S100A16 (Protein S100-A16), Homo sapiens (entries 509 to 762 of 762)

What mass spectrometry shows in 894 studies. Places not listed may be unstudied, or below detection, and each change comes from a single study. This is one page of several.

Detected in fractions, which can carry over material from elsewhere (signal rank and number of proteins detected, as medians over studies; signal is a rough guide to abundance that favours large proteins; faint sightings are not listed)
skin, amyloid fibril extract | no. 220 of 1900 (1 study)
saliva, extracellular vesicles | no. 170 of 1100 (1 study)
MCF7 cells, membrane and organelle fraction | no. 220 of 1800 (1 study)
kidney organoids, cell surface | no. 99 of 350 (1 study)
LS1034 cells, culture medium | no. 430 of 5700 (1 study)
ASC52telo cells, extracellular vesicles | no. 350 of 3700 (1 study)
fibroblasts, mitochondria-enriched membranes | no. 330 of 3100 (1 study)
MDA-MB-231 cells, cytosol | no. 400 of 4200 (1 study)
BxPC-3 cells, extracellular vesicles (Homo sapiens with Rattus norvegicus) | no. 190 of 960 (1 study)
ascites, extracellular vesicles | no. 250 of 1500 (1 study)
colorectal cancer organoids, culture medium | no. 400 of 3700 (1 study)
MDA-MB-231 cells, extracellular vesicles | no. 270 of 1600 (4 studies, 37 to 390)
pancreatic ductal adenocarcinoma cells, secretome | no. 400 of 3100 (1 study)
brain microvascular endothelial cells, culture medium | no. 290 of 1700 (1 study)
16HBE14o- cells, microvesicles | no. 450 of 3800 (1 study)
BxPC-3 cells, culture medium | no. 370 of 2600 (1 study)
urine, extracellular vesicles | no. 250 of 1100 (2 studies, 140 to 350)
iPSC-derived cardiomyocytes, culture medium | no. 290 of 1500 (1 study)
HCT116 cells, membranes | no. 430 of 3100 (2 studies, 280 to 580)
K562 cells, SMA-resistant membranes | no. 210 of 710 (1 study)
SK-BR-3 cells, membranes | no. 400 of 2500 (1 study)
myotubes, culture medium | no. 400 of 2500 (1 study)
16HBE14o- cells, microvesicles (Homo sapiens with Mycobacteroides abscessus) | no. 560 of 4500 (1 study)
SK-OV-3 cells, extracellular vesicles | no. 290 of 1200 (1 study)
iPSC-derived cardiac fibroblast matrix, decellularized extracellular matrix | no. 640 of 5700 (1 study)
DOK cells, migrasomes | no. 410 of 2300 (1 study)
pancreatic cancer cell lines, nucleus | no. 460 of 2800 (1 study)
pancreatic stellate cells, culture medium | no. 400 of 2100 (1 study)
brain microvascular endothelial cells, extracellular vesicles | no. 480 of 2900 (1 study)
HaCaT cells, culture medium | no. 320 of 1300 (1 study)
endothelial cells, extracellular vesicles | no. 310 of 1100 (1 study)
umbilical vein endothelial cells, mitochondria | no. 500 of 2900 (1 study)
16HBE14o- cells, extracellular vesicles | no. 320 of 1200 (1 study)
mesenchymal stromal cells, extracellular vesicles | no. 460 of 2200 (1 study)
AGS cells, extracellular vesicles | no. 370 of 1400 (1 study)
amniotic fluid, extracellular vesicles | no. 580 of 3400 (3 studies, 100 to 800)
foreskin fibroblasts, cytoplasm | no. 770 of 5900 (1 study)
AGS cells, extracellular vesicles (Homo sapiens with Helicobacter pylori) | no. 410 of 1600 (1 study)
Caco-2 cells, membranes | no. 540 of 2600 (1 study)
RL95-2 cells, extracellular vesicles | no. 430 of 1400 (1 study)
HPDE cells, culture medium | no. 510 of 2000 (1 study)
U2OS cells, mitochondrial membranes | no. 760 of 3600 (1 study)
SK-N-AS cells, plasma membrane | no. 860 of 4400 (1 study)
HCT116 cells, nucleus | no. 770 of 3100 (2 studies, 620 to 920)
bronchial epithelial cells, mucus | no. 900 of 4000 (1 study)
iPSC-derived astrocytes, culture medium | no. 840 of 3100 (1 study)
SHEP21N cells, membranes | no. 850 of 3200 (1 study)
HNSCC cell lines, culture medium | no. 840 of 3000 (1 study)
nasal epithelial cells, mucus | no. 960 of 4000 (1 study)
HCT116 cells, mitochondria | no. 800 of 2700 (1 study)
U2OS cells, mitochondria-enriched membranes | no. 960 of 3900 (1 study)
engineered vascular tissue, soluble extract | no. 1400 of 8100 (1 study)
pancreatic cancer cell lines, cell surface | no. 1000 of 3600 (1 study)
BEAS-2B cells, cytoplasm | no. 1100 of 3800 (1 study)
hippocampus, RIPA buffer extract | no. 1200 of 4200 (1 study)
IMR-90 cells, insoluble fraction | no. 1900 of 7300 (1 study)

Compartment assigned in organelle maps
cytosol | NCI-H1568 cells, NCI-H1975 cells, SGBS adipocytes, SGBS preadipocytes, A549 cells
cytoplasm | MRC-5 cells, fibroblasts, liver
endoplasmic reticulum (UniProt gives nucleus and nucleolus) | MRC-5 cells, fibroblasts

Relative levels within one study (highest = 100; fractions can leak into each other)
thyroid cancer cells 100, breast cancer cell lines 91, esophagus cancer cell lines 74, upper aerodigestive tract cancer cell lines 74, down to haematopoietic and lymphoid cancer cell lines 7
SK-BR-3 cells 100, HCC1954 cells 59, HCC70 cells 57, LCC2 cells 50, down to BT-549 cells 19
HCC1419 cells 100, HCC1143 cells 46, SUM149PT cells 45, HCC38 cells 39, down to MDA-MB-157 cells 24
HCC1937 cells 100, SUM185PE cells 99, MDA-MB-453 cells 88, MDA-MB-468 cells 87, down to HCC2157 cells 29
liver sinusoidal endothelial cells 100, hepatic stellate cells 91, Kupffer cells 13
foreskin fibroblasts 100, embryoid bodies 20, induced pluripotent stem cells 13
RKO cells 100, HT-29 cells 37, induced pluripotent stem cells 15
foreskin fibroblasts 100, embryoid bodies 40, embryonic stem cells 32
foreskin fibroblasts 100, embryoid bodies 45, embryonic stem cells 27
Caki-1 cells 100, Caki-2 cells 74, ACHN cells 42, ECRF24 cells 41, down to A-498 cells 9
A375 cells 100, RPMI-7951 cells 77, SH-4 cells 33, G-361 cells 4, down to SK-MEL-3 cells 1
SUP-B15 cells 100, TMD5 cells 87, NALL-1 cells 86, NALM-16 cells 81, down to MN-60 cells 7
MDA-MB-453 cells extracellular vesicles 100, ZR-75 cells extracellular vesicles 74, MCF7 cells extracellular vesicles 6, MDA-MB-231 cells extracellular vesicles 2
KYSE-270 cells 100, SU.86.86 cells 34, TT cells 3
foreskin fibroblasts 100, 2102Ep cells 35
SK-BR-3 cells membranes 100, Caco-2 cells membranes 90, PNT2 cells membranes 17
HUVEC 100, iPSC-derived endothelial cells 92, induced pluripotent stem cells 13
adipocytes 100, white adipose tissue 56, stromal vascular fraction 39
RPE1 cells 100, HCT116 cells 44, U2OS cells 24, HEK293T cells 2
HuH-6 cells 100, PLC/PRF/5 cells 67, SNU-182 cells 49, Hep3B cells 20, down to HLE cells 3
MCF7 cells 100, A431 cells 56, BLM cells 35, SK-MEL-147 cells 30, down to SK-MEL-2 cells 9
Panc 10.05 cells 100, HPAC cells 57, SW1990 cells 23, AsPC-1 cells 20, down to PANC-1 cells 13
MCF7 cells 100, RKO cells 93, A549 cells 39, U2OS cells 17, down to LNCaP cells 2
Huh-6 cells 100, PLC/PRF/5 cells 67, SNU-182 cells 49, Hep3B cells 20, down to HLE cells 3
NCI-H1437 cells culture medium 100, NCI-H1975 cells culture medium 9
astrocytes 100, GIN31 cells 57, GIN8 cells 39
pancreatic stellate cells 100, PANC-1 and stellate cell co-culture 44, PANC-1 cells 23
SK-OV-3 cells 100, CaOV3 cells 74, KURAMOCHI cells 69, ES-2 cells 48, down to IGROV1 cells 7
gastric tumor tissue 100, gastric tumor stroma 57, gastric tumor tissue immune cells 33
MCF10A cells 100, MDA-MB-231 cells 15, BT-549 cells 1
fractions of MDA-MB-231 cells: large extracellular vesicles 100, small extracellular vesicles 48, blebbisomes 44, motile vesicles 32

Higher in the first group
about 31-33 weeks vs about 26 weeks of gestation, in albumin-depleted amniotic fluid from pregnant women: 1.4x (n=7)
term vs second trimester gestation, in extracellular vesicles isolated from human amniotic fluid: 2.2x (n=6)
differentiated cells vs stem cells, in differentiated epithelial cells of human colon organoids grown in vitro vs stem cells of human colon organoids grown in vitro: 2.3x (n=3)
embryoid body differentiation vs undifferentiated stem cells, in embryoid bodies differentiated from human HS980 embryonic stem cells vs human HS980 embryonic stem cells: 1.6x (n=3)
doxycycline-induced EWSR1-FLI1 knockdown vs untreated, in human EW-7 Ewing sarcoma cells with doxycycline-inducible EWSR1-FLI1 shRNA: 2x (n=3)
neoplastic parenchyma vs histologically healthy acinar parenchyma, in microdissected parenchymal regions of pancreas from pancreatic ductal adenocarcinoma patients: 3.6x (n=9)
YRDC knockdown vs control knockdown, both in high threonine medium, in human GSC456 glioblastoma stem cells: 1.9x (n=4)
hydrocortisone (2.75 µM, 48 h) vs vehicle, in human H1944 lung adenocarcinoma cells grown after hormone deprivation: 3.1x (n=3)
SMARCA4 knockdown vs control, in human HDMB03 Group 3 medulloblastoma cells: 4x (n=4)
middle-dose deoxynivalenol vs DMSO vehicle, in differentiated human HepaRG hepatocyte-like cells: 1.6x (n=4)
day 12 of hepatogenic differentiation vs day 0 undifferentiated, in human induced pluripotent stem cells undergoing hepatogenic differentiation: 6.4x (n=4)
day 12 of HC3X differentiation vs day 0 undifferentiated, in human induced pluripotent stem cells undergoing hepatogenic differentiation: 10x (n=4)
day 20 of HC3X differentiation vs day 0 undifferentiated, in human induced pluripotent stem cells undergoing hepatogenic differentiation: 17x (n=4)
serum-free substitute vs fetal bovine serum at seeding, 1 week culture, in 3D spheroids of primary human hepatocytes: 2.1x (n=4)
serum-free substitute vs fetal bovine serum at seeding, 2 weeks culture, in 3D spheroids of primary human hepatocytes: 1.6x (n=4)
PHD2 and GSTP1 double knockout vs control, in human HT29 colorectal cancer cells: 2x (n=3)
replicative senescent vs proliferative, in NP-40-insoluble fraction of human IMR90 lung fibroblasts: 2.2x (n=4)
Inflachromene (5 days) vs untreated, in proliferative early-passage human IMR90 lung fibroblasts: 1.6x (n=3)
replicative senescence vs proliferative cells, in human IMR90 lung fibroblasts: 1.5x (n=4)
induced hepatocytes vs iPSCs, both control, in induced hepatocytes differentiated from human iPSCs in culture vs human induced pluripotent stem cells: 6.4x (n=5)
Ngn2-induced neurons (18 days) vs hiPSCs, in human hiPSC-derived Ngn2-induced neurons vs human hiPSCs: 3.9x (n=2)
differentiation time point 10 vs time point 1, in human iPSC-derived NGN2-induced glutamatergic neurons: 7.8x (n=2)
iPSC-derived endothelial cells (day 21) vs undifferentiated iPSCs, in human iPSC-derived endothelial cells vs human induced pluripotent stem cells: 6.7x (n=3)
day 17 of differentiation vs day 0, in human induced pluripotent stem cells differentiated into keratinocytes in culture: 8.7x (n=5)
passage 0 vs day 17 of differentiation, in human induced pluripotent stem cells differentiated into keratinocytes in culture: 1.7x (n=5)
day 4 of differentiation vs day 0 iPSCs, in human Ff-I01 iPSCs differentiated into hepatocyte-like cells in 2D culture: 14x (n=2)
day 7 of differentiation vs day 0 iPSCs, in human Ff-I01 iPSCs differentiated into hepatocyte-like cells in 2D culture: 33x (n=3)
day 9 of differentiation vs day 0 iPSCs, in human Ff-I01 iPSCs differentiated into hepatocyte-like cells in 2D culture: 61x (n=3)
day 11 of differentiation vs day 0 iPSCs, in human Ff-I01 iPSCs differentiated into hepatocyte-like cells in 2D culture: 72x (n=3); this study has 3 more such comparisons
chronic BRAF-inhibitor resistant vs parental, both DMSO-treated, in human K029A melanoma cells: 14x (n=3)
CDS2 knockout vs control sgRNA, in human K562 leukemia cells: quantified only in K562 sgCDS2 (n=4)
aortic valve stenosis vs mitral valve regurgitation, in left ventricular myocardial tissue of human adults: 1.8x (n=17)
MALAT1 knockdown vs negative control, in human LM3 hepatocellular carcinoma cells: 1.7x (n=3)
lung adenocarcinoma vs matched adjacent normal lung, in surgically resected lung tissue from lung adenocarcinoma patients: 4.2x (n=22)
CL1-5 cell line vs CL1-0 cell line, in membrane proteins from human lung adenocarcinoma cell lines: quantified only in CL1-5 (n=3)
miR-200c knockout vs wild type, both treated with 5 µM doxorubicin for 6 h, in human MCF7 breast cancer cells: 1.6x (n=3)
FGF2 (24 h) vs control, in human MCF-7 breast cancer cells: 2.6x (n=3)
FGF4 (24 h) vs control, in human MCF-7 breast cancer cells: 2.5x (n=3)
co-culture with neural progenitor cells vs spheroids alone, in human MCF-7 breast cancer cells FACS-sorted from 3D spheroids: 1.5x (n=4)
cisplatin-resistant vs cisplatin-sensitive, in human MDA-MB-231 triple-negative breast cancer cells: 1.5x (n=3)
cisplatin-resistant vs cisplatin-sensitive, in human MDA-MB-231 triple-negative breast cancer cells: 1.6x (n=3)
wild-type FLI1 overexpression vs empty vector, in human MEG-01 megakaryoblastic cells: 1.9x (n=4)
doxycycline-induced CDS2 knockout vs DMSO vehicle, in human OMM2.5 uveal melanoma cells expressing Cas9 with a doxycycline-inducible CDS2 sgRNA: 1.6x (n=3)
BCL2 inhibitor (72 h) vs DMSO, in human high-grade serous ovarian cancer cells: 1.7x (n=3)
pancreatoblastoma vs normal, in formalin-fixed paraffin-embedded pancreas tissue from people: 2.3x (n=9)
pancreatic ductal adenocarcinoma vs normal, in formalin-fixed paraffin-embedded pancreas tissue from people: 4.8x (n=9)
day 59 duct-like organoids vs day 13 pancreatic progenitors, in pancreatic cells differentiated in vitro from human embryonic stem cell line HUES8: 2.9x (n=3)
5 uM brequinar (7 days) vs DMSO, in human PaTu-8902 pancreatic cancer cells: 1.4x (n=3)
signet ring carcinoma cells vs non-cancerous epithelial cells, in laser-microdissected cells from formalin-fixed prostate tissue of a patient with signet ring cell carcinoma: 4.4x (n=3)
doxycycline-induced EWSR1-FLI1 knockdown vs untreated, in human RD-ES Ewing sarcoma cells with doxycycline-inducible EWSR1-FLI1 shRNA: 2.6x (n=3)
day 8 vs day 0 of neuronal induction, 2D culture, in human ReNcell neural stem cells differentiated into neurons: 1.4x (n=2)
day 18 vs day 0 of neuronal induction, 2D culture, in human ReNcell neural stem cells differentiated into neurons: 1.6x (n=2)
12 h after enzymatic dissociation vs undissociated monolayer, in human induced pluripotent stem cell-derived retinal pigment epithelium monolayers: 2.5x (n=3)
48 h after enzymatic dissociation vs undissociated monolayer, in human induced pluripotent stem cell-derived retinal pigment epithelium monolayers: 2x (n=3)
palbociclib alone (enlarged) vs palbociclib plus Torin1 for 6 days, in human RPE1 cells arrested in G1 with palbociclib: 1.7x (n=3)
10 µM TBBPS vs DMSO (8 days), in in vitro differentiated human SGBS adipocytes: 1.5x (n=4)
FT671 vs DMSO, undifferentiated, in human SH-SY5Y neuroblastoma cells: quantified only in Undiff FT671 (n=3)
8 weeks of resistance training vs before training, type II fibers, in pooled type II muscle fibers from skeletal muscle of women: 1.9x (n=12)
abrocitinib 4 weeks vs before treatment, lesional skin, in skin tape strips from adults with moderate-to-severe atopic dermatitis, abrocitinib arm: 2.2x (n=11)
FB23-2 (8 µM, 24 h) vs DMSO, in patient-derived SU-DIPGXIII diffuse midline glioma cells: 1.6x (n=3)
hypoxia vs normoxia, both at pH 6.4, in human SW1222 colorectal cancer cells: 2.2x (n=3)
acidic pH 6.4 vs pH 7.4, both in hypoxia, in human SW1222 colorectal cancer cells: 2.1x (n=3)
SW620 vs SW480 cells, in human SW620 colorectal adenocarcinoma cells vs human SW480 colorectal adenocarcinoma cells: 1.4x (n=3)
BAP1 overexpression vs control, after syncytiotrophoblast differentiation, in syncytiotrophoblasts differentiated in culture from human trophoblast stem cells: 2.1x (n=3)
temozolomide for 6 days vs untreated, in human U251 glioblastoma cells under continuous temozolomide treatment: 3.2x (n=5)
temozolomide for 10 days vs untreated, in human U251 glioblastoma cells under continuous temozolomide treatment: 3x (n=5)
Nutlin-3a (24 h) vs DMSO, in parental cells, in human U2OS osteosarcoma cells: 1.8x (n=10)
Nutlin-3a (24 h) vs DMSO, in RFX7 knock-out cells, in human U2OS osteosarcoma cells: 1.5x (n=10)
100 mM ethanol for 48 h vs untreated, in human VL-17A cells (HepG2 derivative overexpressing alcohol dehydrogenase and CYP2E1): 2.1x (n=5)
TA shRNA knockdown vs no knockdown, both with doxycycline for 9 days, in human WaGa Merkel cell carcinoma cells: 3.4x (n=3)

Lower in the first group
dBET6-resistant vs parental, in human A1847 ovarian cancer cells: 5.5x (n=4)
thalidomide-degrader-resistant vs parental, in human A1847 ovarian cancer cells: 3.5x (n=4)
CR-1-31-B (10 nM, 36 h) vs DMSO, in BRAF-inhibitor-resistant human A375R melanoma cells selected with PLX4032: 1.6x (n=4)
adrenocortical tumour vs normal adrenal tissue, in adrenal gland tissue from children: 2.6x (n=32)
ulcerative colitis affected area vs control, in ascending colon biopsies from pediatric patients: 1.6x (n=30)
osteogenic induction for 14 days vs growth medium (day 0), control shRNA cells, in human ASC/TERT1 adipose-derived mesenchymal stem cells carrying a control shRNA vector: 1.5x (n=3)
BT-549 triple-negative breast cancer cells vs non-tumorigenic MCF-10A cells, in human BT-549 breast cancer cells vs human MCF-10A breast epithelial cells: 550x (n=9)
INCB054329 vs vehicle in DSP-corrected organoids, in human pluripotent stem cell-derived cardiac organoids (DM-matured) with corrected DSP gene: 2.4x (n=4)
colon tumour vs non-tumour mucosa, in extracellular vesicles isolated from the interstitium of human colon tissue: 2.5x (n=10)
inflamed Crohn's disease vs non-IBD control, in colon mucosa from surgical resections of humans: 1.8x (n=8)
14 days of differentiation (PBS) vs undifferentiated, in human neural stem cells differentiated in culture for 14 days vs human neural stem cells in culture: quantified only in undifferentiated (n=3)
active eosinophilic esophagitis vs controls without active disease, in esophageal biopsies from people: 2x (n=15)
Barrett's esophagus vs normal esophagus, in esophageal biopsies from humans: 9.6x (n=5)
eosinophilic esophagitis vs healthy control, in esophageal epithelial biopsies from adults: 2x (n=10)
BRG1 knockout after 8 months vs early time point, in human HCT116 colorectal cancer cells: 2x (n=2)
HNF4A DNA-binding domain deletion vs wild type, at day 16, in immature hepatocytes (day 16 of differentiation) derived from human embryonic stem cells: 1.5x (n=4)
narciclasine (24 h) vs DMSO, in human HMC3 microglial cells: 2.1x (n=3)
Torin2 (24 h) vs DMSO, in human HMC3 microglial cells: 1.7x (n=3)
miR-940 overexpression vs control pre-miR transfection, in human HT-1080 fibrosarcoma cells: 2.3x (n=4)
iPSC 201B7 vs parental dermal fibroblasts, in human induced pluripotent stem cells 201B7 vs human dermal fibroblasts HDF1388 in culture: 11x (n=3)
JC polyomavirus infection (day 14) vs mock infection, in small extracellular vesicles from the supernatant of human iPSC-derived astrocytes: 1.6x (n=4)
JC polyomavirus infection (day 21) vs mock infection, in small extracellular vesicles from the supernatant of human iPSC-derived astrocytes: 1.7x (n=4)
JC polyomavirus infection (day 28) vs mock infection, in small extracellular vesicles from the supernatant of human iPSC-derived astrocytes: 1.8x (n=4)
apical-out suspension culture vs Matrigel culture, both in differentiation medium for 6 days, in human jejunal enteroids derived from adult stem cells: 2.6x (n=4)
large cell neuroendocrine carcinoma vs adenocarcinoma, in early-stage non-small cell lung cancer tumours: 1.4x (n=10)
TGF-β1 (10 days) vs untreated, in human MCF10A cells: 1.4x (n=2)
long-term estrogen-deprived (LTED) vs parental, both serum-starved and unstimulated, in human MCF7 breast cancer cells: 3.4x (n=3)
long-term estrogen-deprived (LTED) cells in their own estrogen-free medium vs parental cells in normal medium, in human MCF7 breast cancer cells: 1.8x (n=3)
long-term estrogen deprivation vs parental regular medium, in human MCF7 breast cancer cells: 2.4x (n=3)
actinomycin D (18 h) vs untreated, in human MDA-MB-231 breast cancer cells: 1.7x (n=5)
CX-5461 (18 h) vs untreated, in human MDA-MB-231 breast cancer cells: 1.5x (n=5)
BMH-21 (18 h) vs untreated, in human MDA-MB-231 breast cancer cells: 2.4x (n=5)
MDA-MB-231 triple-negative breast cancer cells vs non-tumorigenic MCF-10A cells, in human MDA-MB-231 breast cancer cells vs human MCF-10A breast epithelial cells: 6.5x (n=9)
PC3 prostate cancer cells vs benign RWPE-1 cells, both in MEM, in human PC3 prostate cancer cells vs human RWPE-1 benign prostate epithelial cells: 1.8x (n=3)
STAU1 knockdown vs control, in human RD embryonal rhabdomyosarcoma cells: 1.8x (n=3)
day 18 vs day 0 of neuronal induction, 3D culture, in human ReNcell neural stem cells differentiated into neurons: 1.5x (n=2)
KSFM vs MEM culture medium in RWPE-1 cells, in human RWPE-1 benign prostate epithelial cells: 1.6x (n=3)
differentiation for 10 days vs undifferentiated, wild type, in human SH-SY5Y neuroblastoma cells: 6.6x (n=3)
MZ1-resistant vs parental, in human SUM159 breast cancer cells: 2.1x (n=4)
2% DMSO vs N2B27 medium without DMSO, in human naive pluripotent stem cells differentiated in 2D culture toward trophectoderm: 4.2x
CPSF6 knockdown vs non-silencing control, both at 37 °C, in human U-2 OS osteosarcoma cells: 1.5x (n=4)
CPSF6 knockdown vs non-silencing control, both at 39 °C, in human U-2 OS osteosarcoma cells: 1.7x (n=4)

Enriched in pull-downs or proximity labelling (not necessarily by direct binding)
CD9-TurboID vs cytosolic TurboID, 30 min biotin, in streptavidin pull-downs of biotinylated proteins from CD9-knockout human A549 lung epithelial cells: 4.6x (n=3)
CD9-TurboID vs cytosolic TurboID, 60 min biotin, in streptavidin pull-downs of biotinylated proteins from CD9-knockout human A549 lung epithelial cells: 2.3x (n=3)
6psHA pull-down vs biotin alone, in pull-downs with NeutrAvidin beads from lysates of human bone marrow stromal cells: 2.7x (n=5)
3xFLAG-AMBRA1 pull-down vs 3xFLAG alone, both with pevonedistat, in anti-FLAG pull-downs from human CHLA-06 atypical teratoid rhabdoid tumor cells: 2.2x (n=5)
mEGFP-STXBP5 VAMP-like domain pull-down vs mEGFP alone, in GFP-nanobody pull-downs from human endothelial cells expressing mEGFP-tagged proteins: 2.8x (n=3)
3D spheroids (tumor-initiating cell enriched) vs 2D culture, in human L3.6pl pancreatic cancer cells: 2.1x (n=2)
HA-PEAK3 pull-down vs empty vector pull-down, no EGF, in anti-HA pull-downs from human MCF-10A cells: 2.3x (n=3)
Flag-UBL3 pull-down vs Flag empty vector, in anti-FLAG pull-downs from human MDA-MB-231 cells: 13x (n=3)
Flag-UBL3 pull-down vs Flag-UBL3 C113/114A mutant pull-down, in anti-FLAG pull-downs from human MDA-MB-231 cells: 8.6x (n=3)

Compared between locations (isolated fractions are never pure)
embryonal carcinoma cells vs foreskin fibroblasts, in Homo sapiens: 2.7x lower (n=3)
adipocyte-fraction EVs vs stromal vascular fraction EVs, in Homo sapiens extracellular vesicles: 6.5x lower (n=11)
primary adipocytes vs stromal vascular fraction, in Homo sapiens: 2.3x higher (n=7)
immune-enriched vs tumor-enriched cellular neighborhood, in archival FFPE triple-negative breast cancer tissue, laser-microdissected cellular neighborhoods: 3.9x higher (n=4)
nucleus vs cytosol, resting cells, in Homo sapiens CD4+ T cells: 3.6x higher (n=3)
cultured fibroblasts vs cultured keratinocytes, in Homo sapiens: 3.3x lower (n=5)
embryonic stem cells vs foreskin fibroblasts, in Homo sapiens: quantified only in Fibroblasts (n=3)
FOXJ1-positive vs FOXJ1-negative epithelium, in laser-microdissected epithelial cells from human fallopian tube lesions and high-grade serous carcinoma: 1.6x lower (n=25)
fibroblasts vs iPSCs, in Homo sapiens: 7.5x higher (n=3)
foreskin fibroblasts vs H9 embryonic stem cells, in Homo sapiens: 3.1x higher (n=3)
foreskin fibroblasts vs HS980 embryonic stem cells, in Homo sapiens: 3.7x higher (n=3)
nuclear vs cytoplasmic fraction, mock-infected, in Homo sapiens foreskin fibroblasts: 11x lower (n=3)
tumor cell regions vs cancer-associated fibroblast regions, in Homo sapiens: 1.8x higher (n=3)
HBMEC/ciB vs hCMEC/D3 plasma membrane, in Homo sapiens plasma membrane: 1.6x higher (n=3)
immortalized HCMEC/D3 cells vs primary HBMVEC, in Homo sapiens: 2x lower (n=3)
HCT116 vs HCT15 cells, both with BSA vehicle, in Homo sapiens: 1.8x higher (n=6)
hepatic stellate cells vs hepatocytes, in Homo sapiens: quantified only in Stellate cells (n=3)
HUVECs vs iPSCs, in Homo sapiens: 7.1x higher (n=3)
KURAMOCHI vs OVSAHO cells, in Homo sapiens: 1.8x higher (n=6)
KURAMOCHI vs NIHOVCAR3 cells, in Homo sapiens: 3.7x higher (n=6)
MDA-MB-231 exosomes vs MCF7 exosomes, in Homo sapiens extracellular vesicles: 2.9x lower (n=4)
MDA-MB-453 exosomes vs MCF7 exosomes, in Homo sapiens extracellular vesicles: 17x higher (n=4)
ductal organoids vs exocrine tissue, in Homo sapiens: 20x higher (n=2)
RKO cells vs iPSCs, in Homo sapiens: 6.5x higher (n=3)
SCC-25 cells vs HSC-6 cells, in Homo sapiens: 1.9x lower (n=3)
small extracellular vesicles vs cell lysate, in human SW620 colorectal cancer cells: 12x higher (n=3)
large extracellular vesicles vs cell lysate, in human SW620 colorectal cancer cells: 11x higher (n=3)
small membrane-bound remnants vs cell lysate, in human SW620 colorectal cancer cells: 4.6x higher (n=3)
visceral vs subcutaneous adipose tissue, in Homo sapiens: 1.5x lower (n=32)
ZR-75 exosomes vs MCF7 exosomes, in Homo sapiens extracellular vesicles: 11x higher (n=4)

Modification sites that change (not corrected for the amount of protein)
S103 phosphorylation (Q96FQ6): CT45 siRNA vs control siRNA, untreated, in human 59M ovarian cancer cells: 1.7x lower (n=4)
S103 phosphorylation (Q96FQ6): 10% serum (10 min) vs untreated, in human DLD-1 cells: 20x lower (n=4)
S103 phosphorylation (Q96FQ6): DYRK1A(WT)-SFB overexpression vs parental, in human RPE-1 retinal pigment epithelial cells: 1.5x higher (n=4)
S103 phosphorylation (Q96FQ6): kinase-dead DYRK1A(K188R)-SFB vs wild-type DYRK1A-SFB overexpression, in human RPE-1 retinal pigment epithelial cells: 1.4x lower (n=4)
S2 phosphorylation (Q96FQ6): long-term estrogen-deprived (LTED) vs parental, both serum-starved and unstimulated, in human MCF7 breast cancer cells: 9x lower (n=3)
S2 phosphorylation (Q96FQ6): tamoxifen-resistant (TAMR) vs parental, both serum-starved and unstimulated, in human MCF7 breast cancer cells: 4.2x lower (n=3)
S2 phosphorylation (Q96FQ6): MRTX1257 (24 h) vs DMSO, in human MIA PaCa-2 pancreatic cancer cells: 1.4x higher (n=4)
S2 phosphorylation (Q96FQ6): cisplatin for 24 h vs untreated, V5-CT45 cells, in human OVCAR5 ovarian cancer cells: 1.6x lower (n=4)
S2 phosphorylation (Q96FQ6): DYRK1B-SFB overexpression (doxycycline, 36 h) vs DYRK1B control line, in human RPE1 epithelial cells: 1.7x lower (n=2)
S2 phosphorylation (Q96FQ6): DYRK1A(WT)-SFB overexpression vs parental, in human RPE-1 retinal pigment epithelial cells: 2x higher (n=4)
S2 phosphorylation (Q96FQ6): kinase-dead DYRK1A(K188R)-SFB vs wild-type DYRK1A-SFB overexpression, in human RPE-1 retinal pigment epithelial cells: 1.9x lower (n=4)
S2 phosphorylation (Q96FQ6): MRTX1257 (72 h) vs DMSO, in human SW837 colorectal cancer cells: 1.6x lower (n=4)
T53 phosphorylation (Q96FQ6): 10% serum (10 min) vs untreated, in human HaCaT cells: 4.9x higher (n=4)